Title: ATXR2 – Histone-lysine N-methyltransferase ATXR2 in Arabidopsis thaliana

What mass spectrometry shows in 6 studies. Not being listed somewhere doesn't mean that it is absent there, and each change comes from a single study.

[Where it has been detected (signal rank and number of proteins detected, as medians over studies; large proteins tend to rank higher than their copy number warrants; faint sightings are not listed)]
- seedling — rank 2300 of 5800 (5 studies, 1900 to 4100)
- seed — rank 5200 of 7800 (1 study)

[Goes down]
- 48 h white light vs 0 h (etiolated) [whole seedlings of Arabidopsis thaliana Col-0 grown 3 days in the dark]: 1.7x (n=3)